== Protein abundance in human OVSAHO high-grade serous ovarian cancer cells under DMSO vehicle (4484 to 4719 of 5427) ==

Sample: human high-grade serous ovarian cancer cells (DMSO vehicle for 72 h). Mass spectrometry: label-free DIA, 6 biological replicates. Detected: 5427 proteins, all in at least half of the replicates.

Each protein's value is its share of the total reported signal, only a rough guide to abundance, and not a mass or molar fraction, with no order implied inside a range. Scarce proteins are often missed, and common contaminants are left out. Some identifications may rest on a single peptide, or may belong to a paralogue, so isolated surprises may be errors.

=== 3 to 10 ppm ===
Tyrosine-protein kinase ABL2 (ABL2) [P42684]; RAC-alpha serine/threonine-protein kinase (AKT1) [P31749]; Chitobiosyldiphosphodolichol beta-mannosyltransferase (ALG1) [Q9BT22]; Alpha-1,2-mannosyltransferase ALG9 (ALG9) [Q9H6U8]; RNA demethylase ALKBH5 (ALKBH5) [Q6P6C2]; Anaphase-promoting complex subunit 4 (ANAPC4) [Q9UJX5]; Ankyrin repeat and SAM domain-containing protein 1A (ANKS1A) [Q92625]; Rho guanine nucleotide exchange factor 17 (ARHGEF17) [Q96PE2]; Armadillo repeat-containing X-linked protein 3 (ARMCX3) [Q9UH62]; Argininosuccinate lyase (ASL) [P04424]; ATPase family AAA domain-containing protein 2 (ATAD2) [Q6PL18]; ATPase family AAA domain-containing protein 2B (ATAD2B) [Q9ULI0]; Activating transcription factor 7-interacting protein 1 (ATF7IP) [Q6VMQ6]; Autophagy-related protein 16-1 (ATG16L1) [Q676U5].
V-type proton ATPase subunit H (ATP6V1H) [Q9UI12]; Methylglutaconyl-CoA hydratase, mitochondrial (AUH) [Q13825]; Branched-chain alpha-ketoacid dehydrogenase kinase (BCKDK) [O14874]; Flavin reductase (NADPH) (BLVRB) [P30043]; Biorientation of chromosomes in cell division protein 1-like 1 (BOD1L1) [Q8NFC6]; BolA-like protein 3 (BOLA3) [Q53S33]; Nucleosome-remodeling factor subunit BPTF (BPTF) [Q12830]; UPF0669 protein C6orf120 (C6orf120) [Q7Z4R8]; Caspase activity and apoptosis inhibitor 1 (CAAP1) [Q9H8G2]; Calmodulin-regulated spectrin-associated protein 3 (CAMSAP3) [Q9P1Y5]; Girdin (CCDC88A) [Q3V6T2]; Coiled-coil domain-containing protein 90B, mitochondrial (CCDC90B) [Q9GZT6]; Cyclin-T1 (CCNT1) [O60563]; Cyclin-Y-like protein 1 (CCNYL1) [Q8N7R7].
Vacuolar fusion protein CCZ1 homolog B (CCZ1B/CCZ1) [P86790]; Complement decay-accelerating factor (CD55) [P08174]; Cyclin-dependent kinase 16 (CDK16) [Q00536]; Centrosome-associated protein CEP250 (CEP250) [Q9BV73]; Chromatin assembly factor 1 subunit A (CHAF1A) [Q13111]; Citron Rho-interacting kinase (CIT) [O14578]; Cip1-interacting zinc finger protein (CIZ1) [Q9ULV3]; Collagen alpha-2(I) chain (COL1A2) [P08123]; Collagen alpha-1(IV) chain (COL4A1) [P02462]; Cytochrome c oxidase subunit 8A, mitochondrial (COX8A) [P10176]; CBP80/20-dependent translation initiation factor (CTIF) [O43310]; NADH-cytochrome b5 reductase 1 (CYB5R1) [Q9UHQ9]; Cytochrome b-245 chaperone 1 (CYBC1) [Q9BQA9]; Cytoplasmic FMR1-interacting protein 2 (CYFIP2) [Q96F07].
Probable ATP-dependent RNA helicase DHX35 (DHX35) [Q9H5Z1]; ATP-dependent RNA helicase DHX8 (DHX8) [Q14562]; DIS3-like exonuclease 2 (DIS3L2) [Q8IYB7]; DnaJ homolog subfamily B member 2 (DNAJB2) [P25686]; Dynamin-binding protein (DNMBP) [Q6XZF7]; Dedicator of cytokinesis protein 9 (DOCK9) [Q9BZ29]; Deoxyhypusine hydroxylase (DOHH) [Q9BU89]; 2-(3-amino-3-carboxypropyl)histidine synthase subunit 1 (DPH1) [Q9BZG8]; Kinetochore-associated protein DSN1 homolog (DSN1) [Q9H410]; Dysbindin (DTNBP1) [Q96EV8]; Nondiscriminating glutamyl-tRNA synthetase EARS2, mitochondrial (EARS2) [Q5JPH6]; Ethylmalonyl-CoA decarboxylase (ECHDC1) [Q9NTX5]; Erythroid differentiation-related factor 1 (EDRF1) [Q3B7T1]; EEF1A lysine methyltransferase 4 (EEF1AKMT4/EEF1AKMT4-ECE2) [P0DPD7].
Histone acetyltransferase p300 (EP300) [Q09472]; ETS domain-containing transcription factor ERF (ERF) [P50548]; ESF1 homolog (ESF1) [Q9H501]; Electron transfer flavoprotein-ubiquinone oxidoreductase, mitochondrial (ETFDH) [Q16134]; Exocyst complex component 6 (EXOC6) [Q8TAG9]; Exosome complex component RRP46 (EXOSC5) [Q9NQT4]; Exostosin-like 2 (EXTL2) [Q9UBQ6]; Glycosaminoglycan xylosylkinase (FAM20B) [O75063]; Protein FAM32A (FAM32A) [Q9Y421]; Formin-binding protein 1-like (FNBP1L) [Q5T0N5]; Forkhead box protein P4 (FOXP4) [Q8IVH2]; Growth/differentiation factor 15 (GDF15) [Q99988]; ADP-ribosylation factor-binding protein GGA2 (GGA2) [Q9UJY4]; Golgi SNAP receptor complex member 2 (GOSR2) [O14653].
Integral membrane protein GPR180 (GPR180) [Q86V85]; Growth factor receptor-bound protein 7 (GRB7) [Q14451]; GSK3B-interacting protein (GSKIP) [Q9P0R6]; E3 ubiquitin-protein ligase HECTD1 (HECTD1) [Q9ULT8]; Lymphoid-specific helicase (HELLS) [Q9NRZ9]; HIG1 domain family member 2A, mitochondrial (HIGD2A) [Q9BW72]; Porphobilinogen deaminase (HMBS) [P08397]; Estradiol 17-beta-dehydrogenase 11 (HSD17B11) [Q8NBQ5]; Interferon-induced protein with tetratricopeptide repeats 3 (IFIT3) [O14879]; Intraflagellar transport protein 20 homolog (IFT20) [Q8IY31]; Interleukin-1 receptor accessory protein (IL1RAP) [Q9NPH3]; Protein IMPACT (IMPACT) [Q9P2X3]; Alpha-internexin (INA) [Q16352]; Inhibitor of growth protein 1 (ING1) [Q9UK53].
Integrator complex subunit 5 (INTS5) [Q6P9B9]; Ubiquitin-like protein ISG15 (ISG15) [P05161]; Lysine-specific demethylase 2A (KDM2A) [Q9Y2K7]; Kelch domain-containing protein 4 (KLHDC4) [Q8TBB5]; Kinetochore-associated protein 1 (KNTC1) [P50748]; LIM domain and actin-binding protein 1 (LIMA1) [Q9UHB6]; U6 snRNA-associated Sm-like protein LSm1 (LSM1) [O15116]; Protein MANBAL (MANBAL) [Q9NQG1]; E3 ubiquitin-protein ligase MARCHF5 (MARCHF5) [Q9NX47]; MAP/microtubule affinity-regulating kinase 3 (MARK3) [P27448]; Methionine--tRNA ligase, mitochondrial (MARS2) [Q96GW9]; Mediator of RNA polymerase II transcription subunit 16 (MED16) [Q9Y2X0]; Mediator of RNA polymerase II transcription subunit 27 (MED27) [Q6P2C8]; Mediator of RNA polymerase II transcription subunit 30 (MED30) [Q96HR3].
Myocyte-specific enhancer factor 2D (MEF2D) [Q14814]; Protein MEMO1 (MEMO1) [Q9Y316]; 12S rRNA N(4)-cytidine methyltransferase METTL15 (METTL15) [A6NJ78]; Mitofusin-2 (MFN2) [O95140]; MAX gene-associated protein (MGA) [Q8IWI9]; Alpha-1,6-mannosylglycoprotein 6-beta-N-acetylglucosaminyltransferase A (MGAT5) [Q09328]; [F-actin]-monooxygenase MICAL1 (MICAL1) [Q8TDZ2]; Molybdopterin synthase catalytic subunit (MOCS2) [O96007]; DNA-3-methyladenine glycosylase (MPG) [P29372]; M-phase phosphoprotein 6 (MPHOSPH6) [Q99547]; Large ribosomal subunit protein mL42 (MRPL42) [Q9Y6G3]; Transcription termination factor 4, mitochondrial (MTERF4) [Q7Z6M4]; Metaxin-3 (MTX3) [Q5HYI7]; Asparaginyl-tRNA synthetase (NARS2) [Q96I59].
Transcriptional repressor NF-X1 (NFX1) [Q12986]; NK-tumor recognition protein (NKTR) [P30414]; Nitric oxide-associated protein 1 (NOA1) [Q8NC60]; Polynucleotide 5'-hydroxyl-kinase NOL9 (NOL9) [Q5SY16]; Carboxyl-terminal PDZ ligand of neuronal nitric oxide synthase protein (NOS1AP) [O75052]; tRNA (cytosine(72)-C(5))-methyltransferase NSUN6 (NSUN6) [Q8TEA1]; NudC domain-containing protein 3 (NUDCD3) [Q8IVD9]; Nuclear valosin-containing protein-like (NVL) [O15381]; 5-oxoprolinase (OPLAH) [O14841]; Origin recognition complex subunit 3 (ORC3) [Q9UBD5]; Origin recognition complex subunit 6 (ORC6) [Q9Y5N6]; Oxysterol-binding protein-related protein 1 (OSBPL1A) [Q9BXW6]; Osteoclast-stimulating factor 1 (OSTF1) [Q92882]; PAN2-PAN3 deadenylation complex catalytic subunit PAN2 (PAN2) [Q504Q3].
Protein mono-ADP-ribosyltransferase PARP4 (PARP4) [Q9UKK3]; Protein mono-ADP-ribosyltransferase PARP9 (PARP9) [Q8IXQ6]; PAX-interacting protein 1 (PAXIP1) [Q6ZW49]; Prenylcysteine oxidase 1-like (PCYOX1L) [Q8NBM8]; Myomegalin (PDE4DIP) [Q5VU43]; Pyruvate dehydrogenase protein X component, mitochondrial (PDHX) [O00330]; [Pyruvate dehydrogenase (acetyl-transferring)] kinase isozyme 1, mitochondrial (PDK1) [Q15118]; PHD finger protein 3 (PHF3) [Q92576]; Type 1 phosphatidylinositol 4,5-bisphosphate 4-phosphatase (PIP4P1) [Q86T03]; Plakophilin-2 (PKP2) [Q99959]; Pleckstrin homology domain-containing family A member 1 (PLEKHA1) [Q9HB21]; Plasminogen receptor (KT) (PLGRKT) [Q9HBL7]; DNA polymerase beta (POLB) [P06746]; DNA-directed RNA polymerase II subunit RPB7 (POLR2G) [P62487].
DNA-directed RNA polymerase III subunit RPC1 (POLR3A) [O14802]; DNA-directed RNA polymerase III subunit RPC3 (POLR3C) [Q9BUI4]; Peroxisome proliferator-activated receptor delta (PPARD) [Q03181]; Protein arginine N-methyltransferase 6 (PRMT6) [Q96LA8]; Receptor-type tyrosine-protein phosphatase eta (PTPRJ) [Q12913]; Periodic tryptophan protein 1 homolog (PWP1) [Q13610]; Protein preY, mitochondrial (PYURF) [Q96I23]; RAF proto-oncogene serine/threonine-protein kinase (RAF1) [P04049]; Ral GTPase-activating protein subunit beta (RALGAPB) [Q86X10]; Ran-binding protein 10 (RANBP10) [Q6VN20]; Probable arginine--tRNA ligase, mitochondrial (RARS2) [Q5T160]; Probable RNA-binding protein 19 (RBM19) [Q9Y4C8]; RNA-binding protein 5 (RBM5) [P52756]; RNA 3'-terminal phosphate cyclase-like protein (RCL1) [Q9Y2P8].
Retinol dehydrogenase 14 (RDH14) [Q9HBH5]; Receptor expression-enhancing protein 4 (REEP4) [Q9H6H4]; RAB11-binding protein RELCH (RELCH) [Q9P260]; RE1-silencing transcription factor (REST) [Q13127]; Reticulophagy regulator 2 (RETREG2) [Q8NC44]; Inactive rhomboid protein 2 (RHBDF2) [Q6PJF5]; Mitochondrial Rho GTPase 1 (RHOT1) [Q8IXI2]; Rhophilin-2 (RHPN2) [Q8IUC4]; Telomere-associated protein RIF1 (RIF1) [Q5UIP0]; Rab-interacting lysosomal protein (RILP) [Q96NA2]; E3 ubiquitin-protein ligase RNF14 (RNF14) [Q9UBS8]; E3 ubiquitin-protein ligase RNF220 (RNF220) [Q5VTB9]; E3 ubiquitin-protein ligase RNF25 (RNF25) [Q96BH1]; Ribonuclease P protein subunit p40 (RPP40) [O75818].
Ras-related GTP-binding protein C (RRAGC) [Q9HB90]; Lysine-specific demethylase 9 (RSBN1) [Q5VWQ0]; Selenocysteine lyase (SCLY) [Q96I15]; Stromal cell-derived factor 2 (SDF2) [Q99470]; Protein transport protein Sec24B (SEC24B) [O95487]; Nucleoporin SEH1 (SEH1L) [Q96EE3]; Actin-histidine N-methyltransferase (SETD3) [Q86TU7]; Paired amphipathic helix protein Sin3b (SIN3B) [O75182]; Spindle and kinetochore-associated protein 3 (SKA3) [Q8IX90]; Solute carrier family 12 member 4 (SLC12A4) [Q9UP95]; Long-chain fatty acid transport protein 1 (SLC27A1) [Q6PCB7]; Mothers against decapentaplegic homolog 3 (SMAD3) [P84022]; Mothers against decapentaplegic homolog 4 (SMAD4) [Q13485]; Small integral membrane protein 13 (SMIM13) [P0DJ93].
Snurportin-1 (SNUPN) [O95149]; Transcription factor SOX-17 (SOX17) [Q9H6I2]; Sperm-associated antigen 5 (SPAG5) [Q96R06]; Protein Spindly (SPDL1) [Q96EA4]; Cytospin-B (SPECC1) [Q5M775]; Cytospin-A (SPECC1L) [Q69YQ0]; Protein SPT2 homolog (SPTY2D1) [Q68D10]; Serum response factor-binding protein 1 (SRFBP1) [Q8NEF9]; Protein SSXT (SS18) [Q15532]; StAR-related lipid transfer protein 7, mitochondrial (STARD7) [Q9NQZ5]; SUN domain-containing protein 1 (SUN1) [O94901]; Pre-mRNA-splicing factor SYF2 (SYF2) [O95926]; Nesprin-2 (SYNE2) [Q8WXH0]; Synaptogyrin-1 (SYNGR1) [O43759].
Antigen peptide transporter 1 (TAP1) [Q03518]; Antigen peptide transporter 2 (TAP2) [Q03519]; TBC1 domain family member 10A (TBC1D10A) [Q9BXI6]; TRPM8 channel-associated factor 1 (TCAF1) [Q9Y4C2]; Tyrosyl-DNA phosphodiesterase 2 (TDP2) [O95551]; Telomeric repeat-binding factor 2 (TERF2) [Q15554]; Thymocyte nuclear protein 1 (THYN1) [Q9P016]; Protein timeless homolog (TIMELESS) [Q9UNS1]; Trimeric intracellular cation channel type A (TMEM38A) [Q9H6F2]; Protein O-mannosyl-transferase TMTC3 (TMTC3) [Q6ZXV5]; Thioredoxin-related transmembrane protein 4 (TMX4) [Q9H1E5]; TRAF-type zinc finger domain-containing protein 1 (TRAFD1) [O14545]; Trafficking protein particle complex subunit 4 (TRAPPC4) [Q9Y296]; Three-prime repair exonuclease 1 (TREX1) [Q9NSU2].
E3 ubiquitin-protein ligase TRIM21 (TRIM21) [P19474]; tRNA 2'-phosphotransferase 1 (TRPT1) [Q86TN4]; Transformation/transcription domain-associated protein (TRRAP) [Q9Y4A5]; Pseudouridylate synthase TRUB2, mitochondrial (TRUB2) [O95900]; Tetratricopeptide repeat protein 28 (TTC28) [Q96AY4]; Transcription termination factor 2 (TTF2) [Q9UNY4]; Dual specificity protein kinase TTK (TTK) [P33981]; Uveal autoantigen with coiled-coil domains and ankyrin repeats (UACA) [Q9BZF9]; E3 ubiquitin-protein ligase UHRF1 (UHRF1) [Q96T88]; BRCA1-A complex subunit RAP80 (UIMC1) [Q96RL1]; RING finger protein unkempt homolog (UNK) [Q9C0B0]; Ubiquitin carboxyl-terminal hydrolase 28 (USP28) [Q96RU2]; rRNA-processing protein UTP23 homolog (UTP23) [Q9BRU9]; Vang-like protein 1 (VANGL1) [Q8TAA9].
Intermembrane lipid transfer protein VPS13A (VPS13A) [Q96RL7]; Vacuolar protein sorting-associated protein 16 homolog (VPS16) [Q9H269]; Vacuolar protein-sorting-associated protein 25 (VPS25) [Q9BRG1]; Syndetin (VPS50) [Q96JG6]; WD repeat-containing protein 62 (WDR62) [O43379]; YY1-associated factor 2 (YAF2) [Q8IY57]; Endoribonuclease YbeY (YBEY) [P58557]; Zinc finger and BTB domain-containing protein 7B (ZBTB7B) [O15156]; Palmitoyltransferase ZDHHC13 (ZDHHC13) [Q8IUH4]; Zinc fingers and homeoboxes protein 3 (ZHX3) [Q9H4I2]; Zinc finger matrin-type protein 2 (ZMAT2) [Q96NC0]; Zinc finger protein 672 (ZNF672) [Q499Z4].